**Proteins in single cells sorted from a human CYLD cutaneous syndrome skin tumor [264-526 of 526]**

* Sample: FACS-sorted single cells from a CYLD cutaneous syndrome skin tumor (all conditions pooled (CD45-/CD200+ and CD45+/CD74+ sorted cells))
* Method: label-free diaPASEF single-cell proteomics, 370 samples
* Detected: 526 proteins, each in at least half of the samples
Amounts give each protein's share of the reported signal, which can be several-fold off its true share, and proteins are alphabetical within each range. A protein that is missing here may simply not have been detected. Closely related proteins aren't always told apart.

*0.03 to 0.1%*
Symbol	Protein
ACTN1	Alpha-actinin-1
ACTR2	Actin-related protein 2
AHCY	Adenosylhomocysteinase
AK2	Adenylate kinase 2, mitochondrial
ANXA4	Annexin A4
AP1B1	AP-1 complex subunit beta-1
ARPC5	Actin-related protein 2/3 complex subunit 5
ASAH1	Acid ceramidase
ATP1A1	Sodium/potassium-transporting ATPase subunit alpha-1
ATP5ME	ATP synthase F(0) complex subunit e, mitochondrial
ATP5MG	ATP synthase F(0) complex subunit g, mitochondrial
ATP5PB	ATP synthase peripheral stalk subunit b, mitochondrial
ATP5PO	ATP synthase peripheral stalk subunit OSCP, mitochondrial
BLVRB	Flavin reductase (NADPH)
CAND1	Cullin-associated NEDD8-dissociated protein 1
CAPZA2	F-actin-capping protein subunit alpha-2
CCT2	T-complex protein 1 subunit beta
CCT3	T-complex protein 1 subunit gamma
CKB	Creatine kinase B-type
COMT	Catechol O-methyltransferase
COX4I1	Cytochrome c oxidase subunit 4 isoform 1, mitochondrial
CRYZ	Quinone oxidoreductase
CSRP1	Cysteine and glycine-rich protein 1
CYB5R3	NADH-cytochrome b5 reductase 3
CYRIB	CYFIP-related Rac1 interactor B
DDOST	Dolichyl-diphosphooligosaccharide--protein glycosyltransferase 48 kDa subunit
DECR1	2,4-dienoyl-CoA reductase [(3E)-enoyl-CoA-producing], mitochondrial
DHRS7	Dehydrogenase/reductase SDR family member 7
DHX9	ATP-dependent RNA helicase A
DLST	Dihydrolipoyllysine-residue succinyltransferase component of 2-oxoglutarate dehydrogenase complex, mitochondrial
ECH1	Delta(3,5)-Delta(2,4)-dienoyl-CoA isomerase, mitochondrial
EEF1B2	Elongation factor 1-beta
EEF1D	Elongation factor 1-delta
EIF4A3	Eukaryotic initiation factor 4A-III
EIF5A	Eukaryotic translation initiation factor 5A-1
ERP29	Endoplasmic reticulum resident protein 29
ESD	S-formylglutathione hydrolase
ETFA	Electron transfer flavoprotein subunit alpha, mitochondrial
FKBP1A	Peptidyl-prolyl cis-trans isomerase FKBP1A
GGH	Gamma-glutamyl hydrolase
GLO1	Lactoylglutathione lyase
GLOD4	Glyoxalase domain-containing protein 4
GPX1	Glutathione peroxidase 1
HADH	Hydroxyacyl-coenzyme A dehydrogenase, mitochondrial
HADHA	Trifunctional enzyme subunit alpha, mitochondrial
HEXB	Beta-hexosaminidase subunit beta
HK1	Hexokinase-1
HNRNPA0	Heterogeneous nuclear ribonucleoprotein A0
HNRNPAB	Heterogeneous nuclear ribonucleoprotein A/B
HNRNPDL	Heterogeneous nuclear ribonucleoprotein D-like
HNRNPL	Heterogeneous nuclear ribonucleoprotein L
HNRNPUL2	Heterogeneous nuclear ribonucleoprotein U-like protein 2
HSD17B10	3-hydroxyacyl-CoA dehydrogenase type-2
HSPB1	Heat shock protein beta-1
IDH1	Isocitrate dehydrogenase [NADP] cytoplasmic
ILF2	Interleukin enhancer-binding factor 2
IMMT	MICOS complex subunit MIC60
KPNB1	Importin subunit beta-1
LMNB2	Lamin-B2
LTA4H	Leukotriene A-4 hydrolase
MATR3	Matrin-3
MNDA	Myeloid cell nuclear differentiation antigen
MT-ATP6	ATP synthase F(0) complex subunit a
MT-CO2	Cytochrome c oxidase subunit 2
NAGK	N-acetyl-D-glucosamine kinase
NME2	Nucleoside diphosphate kinase B
PDIA4	Protein disulfide-isomerase A4
PGAM1	Phosphoglycerate mutase 1
PGD	6-phosphogluconate dehydrogenase, decarboxylating
PGLS	6-phosphogluconolactonase
PGM2	Phosphopentomutase
PRKDC	DNA-dependent protein kinase catalytic subunit
PSMA2	Proteasome subunit alpha type-2
PSMA4	Proteasome subunit alpha type-4
PSMA5	Proteasome subunit alpha type-5
PSMA6	Proteasome subunit alpha type-6
PSMA7	Proteasome subunit alpha type-7
PSME2	Proteasome activator complex subunit 2
RAB11B	Ras-related protein Rab-11B
RAB14	Ras-related protein Rab-14
RAB1A	Ras-related protein Rab-1A
RAB6A	Ras-related protein Rab-6A
RAC2	Ras-related C3 botulinum toxin substrate 2
RALY	RNA-binding protein Raly
RNH1	Ribonuclease inhibitor
RPL10A	Large ribosomal subunit protein uL1
RPL17	Large ribosomal subunit protein uL22
RPL24	Large ribosomal subunit protein eL24
RPL26	Large ribosomal subunit protein uL24
RPL27	Large ribosomal subunit protein eL27
RPL35	Large ribosomal subunit protein uL29
RPL7A	Large ribosomal subunit protein eL8
RPN1	Dolichyl-diphosphooligosaccharide--protein glycosyltransferase subunit 1
RPN2	Dolichyl-diphosphooligosaccharide--protein glycosyltransferase subunit 2
RPS12	Small ribosomal subunit protein eS12
RPS14	Small ribosomal subunit protein uS11
RPS15A	Small ribosomal subunit protein uS8
RPS19	Small ribosomal subunit protein eS19
RPS20	Small ribosomal subunit protein uS10
RPS3A	Small ribosomal subunit protein eS1
RTN4	Reticulon-4
S100A7	Protein S100-A7
SAR1A	Small COPII coat GTPase SAR1A
SDHA	Succinate dehydrogenase [ubiquinone] flavoprotein subunit, mitochondrial
SEPTIN2	Septin-2
SERPINB5	Serpin B5
SNRPD1	Small nuclear ribonucleoprotein Sm D1
SNRPE	Small nuclear ribonucleoprotein E
SQOR	Sulfide:quinone oxidoreductase, mitochondrial
SRSF2	Serine/arginine-rich splicing factor 2
SRSF4	Serine/arginine-rich splicing factor 4
SSB	Lupus La protein
ST13	Hsc70-interacting protein
STIP1	Stress-induced-phosphoprotein 1
SUB1	Activated RNA polymerase II transcriptional coactivator p15
TBXAS1	Thromboxane-A synthase
TMPO	Lamina-associated polypeptide 2, isoform alpha
TPM1	Tropomyosin alpha-1 chain
TPM4	Tropomyosin alpha-4 chain
TRIM28	Transcription intermediary factor 1-beta
U2AF1	Splicing factor U2AF 35 kDa subunit
U2AF2	Splicing factor U2AF 65 kDa subunit
UBE2N	Ubiquitin-conjugating enzyme E2 N
VAT1	Synaptic vesicle membrane protein VAT-1 homolog
YWHAG	14-3-3 protein gamma
YWHAQ	14-3-3 protein theta

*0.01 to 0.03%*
Gene	Name
ABHD14B	Putative protein-lysine deacylase ABHD14B
ACADVL	Very long-chain specific acyl-CoA dehydrogenase, mitochondrial
AIFM1	Apoptosis-inducing factor 1, mitochondrial
AKR7A2	Aflatoxin B1 aldehyde reductase member 2
ALDH7A1	Alpha-aminoadipic semialdehyde dehydrogenase
ALYREF	THO complex subunit 4
ANP32E	Acidic leucine-rich nuclear phosphoprotein 32 family member E
ANXA7	Annexin A7
API5	Apoptosis inhibitor 5
APMAP	Adipocyte plasma membrane-associated protein
APRT	Adenine phosphoribosyltransferase
ARF6	ADP-ribosylation factor 6
ARG1	Arginase-1
ATP2A2	Sarcoplasmic/endoplasmic reticulum calcium ATPase 2
ATP5MF	ATP synthase F(0) complex subunit f, mitochondrial
CAPN1	Calpain-1 catalytic subunit
CAPNS1	Calpain small subunit 1
CCT6A	T-complex protein 1 subunit zeta
CCT7	T-complex protein 1 subunit eta
CCT8	T-complex protein 1 subunit theta
CLIC4	Chloride intracellular channel protein 4
CMPK1	UMP-CMP kinase
COPA	Coatomer subunit alpha
COPG1	Coatomer subunit gamma-1
CTNND1	Catenin delta-1
CYCS	Cytochrome c
CYFIP1	Cytoplasmic FMR1-interacting protein 1
DDB1	DNA damage-binding protein 1
DDX1	ATP-dependent RNA helicase DDX1
DDX3X	ATP-dependent RNA helicase DDX3X
DHX15	ATP-dependent RNA helicase DHX15
DLD	Dihydrolipoyl dehydrogenase, mitochondrial
DSTN	Destrin
DYNC1H1	Cytoplasmic dynein 1 heavy chain 1
ECHS1	Enoyl-CoA hydratase, mitochondrial
EIF4H	Eukaryotic translation initiation factor 4H
ELAVL1	ELAV-like protein 1
ERAP1	Endoplasmic reticulum aminopeptidase 1
ETFB	Electron transfer flavoprotein subunit beta
EZR	Ezrin
FAU	Ubiquitin-like FUBI-ribosomal protein eS30 fusion protein
FBL	rRNA 2'-O-methyltransferase fibrillarin
FH	Fumarate hydratase, mitochondrial
FIS1	Mitochondrial fission 1 protein
FKBP2	Peptidyl-prolyl cis-trans isomerase FKBP2
FLNB	Filamin-B
GLB1	Beta-galactosidase
HEXA	Beta-hexosaminidase subunit alpha
HLA-A	HLA class I histocompatibility antigen, A alpha chain
HSD17B12	Very-long-chain 3-oxoacyl-CoA reductase
HSD17B4	Peroxisomal multifunctional enzyme type 2
IL4I1	L-amino-acid oxidase
ILF3	Interleukin enhancer-binding factor 3
KHDRBS1	KH domain-containing, RNA-binding, signal transduction-associated protein 1
KHSRP	Far upstream element-binding protein 2
LRPPRC	Leucine-rich PPR motif-containing protein, mitochondrial
LYPLA1	Acyl-protein thioesterase 1
MACROH2A2	Core histone macro-H2A.2
MAP4	Microtubule-associated protein 4
MAT2A	S-adenosylmethionine synthase isoform type-2
MAT2B	Methionine adenosyltransferase 2 subunit beta
MECP2	Methyl-CpG-binding protein 2
NACA	Nascent polypeptide-associated complex subunit alpha, muscle-specific form
NAP1L1	Nucleosome assembly protein 1-like 1
NDUFA4	Cytochrome c oxidase subunit NDUFA4
NDUFS1	NADH-ubiquinone oxidoreductase 75 kDa subunit, mitochondrial
NDUFV2	NADH dehydrogenase [ubiquinone] flavoprotein 2, mitochondrial
NIT2	Omega-amidase NIT2
NNT	NAD(P) transhydrogenase, mitochondrial
NONO	Non-POU domain-containing octamer-binding protein
NPEPPS	Puromycin-sensitive aminopeptidase
NUDT21	Cleavage and polyadenylation specificity factor subunit 5
NUMA1	Nuclear mitotic apparatus protein 1
OGDH	2-oxoglutarate dehydrogenase complex component E1
PABPC1	Polyadenylate-binding protein 1
PABPN1	Polyadenylate-binding protein 2
PARP1	Poly [ADP-ribose] polymerase 1
PCK2	Phosphoenolpyruvate carboxykinase [GTP], mitochondrial
PDCD6IP	Programmed cell death 6-interacting protein
PDHB	Pyruvate dehydrogenase E1 component subunit beta, mitochondrial
PDXK	Pyridoxal kinase
PFKL	ATP-dependent 6-phosphofructokinase, liver type
PLIN3	Perilipin-3
PPA2	Inorganic pyrophosphatase 2, mitochondrial
PPP2R1A	Serine/threonine-protein phosphatase 2A 65 kDa regulatory subunit A alpha isoform
PPT1	Palmitoyl-protein thioesterase 1
PRKCSH	Glucosidase 2 subunit beta
PSMA1	Proteasome subunit alpha type-1
PSMA3	Proteasome subunit alpha type-3
PSMB1	Proteasome subunit beta type-1
PSMB3	Proteasome subunit beta type-3
PSMD11	26S proteasome non-ATPase regulatory subunit 11
PTGR1	Prostaglandin reductase 1
RAB2A	Ras-related protein Rab-2A
RAB32	Ras-related protein Rab-32
RCC2	Protein RCC2
RNPEP	Aminopeptidase B
RO60	RNA-binding protein RO60
RPA1	Replication protein A 70 kDa DNA-binding subunit
RPA3	Replication protein A 14 kDa subunit
RPL21	Large ribosomal subunit protein eL21
RPL28	Large ribosomal subunit protein eL28
RPL3	Large ribosomal subunit protein uL3
RPL35A	Large ribosomal subunit protein eL33
RUVBL1	RuvB-like 1
SDHB	Succinate dehydrogenase [ubiquinone] iron-sulfur subunit, mitochondrial
SEPTIN7	Septin-7
SEPTIN9	Septin-9
SET	Protein SET
SF3B3	Splicing factor 3B subunit 3
SFXN3	Sideroflexin-3
SLC25A24	Mitochondrial adenyl nucleotide antiporter SLC25A24
SNRPB/SNRPN	Small nuclear ribonucleoprotein-associated proteins B and B'
SNRPD2	Small nuclear ribonucleoprotein Sm D2
SNRPG	Small nuclear ribonucleoprotein G
SNX2	Sorting nexin-2
SRSF7	Serine/arginine-rich splicing factor 7
SUCLG2	Succinate--CoA ligase [GDP-forming] subunit beta, mitochondrial
TARDBP	TAR DNA-binding protein 43
TCP1	T-complex protein 1 subunit alpha
TMED9	Transmembrane emp24 domain-containing protein 9
TRA2B	Transformer-2 protein homolog beta
TST	Thiosulfate sulfurtransferase
UBE2I	SUMO-conjugating enzyme UBC9
UQCRB	Cytochrome b-c1 complex subunit 7
UQCRC1	Cytochrome b-c1 complex subunit 1, mitochondrial
UQCRC2	Cytochrome b-c1 complex subunit 2, mitochondrial
VAPA	Vesicle-associated membrane protein-associated protein A
VCL	Vinculin
VPS26A	Vacuolar protein sorting-associated protein 26A
VPS35	Vacuolar protein sorting-associated protein 35
XPO1	Exportin-1

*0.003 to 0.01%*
Gene	Name
BDH2	Dehydrogenase/reductase SDR family member 6
COPZ1	Coatomer subunit zeta-1
HIBCH	3-hydroxyisobutyryl-CoA hydrolase, mitochondrial
KARS1	Lysine--tRNA ligase
TIMM13	Mitochondrial import inner membrane translocase subunit Tim13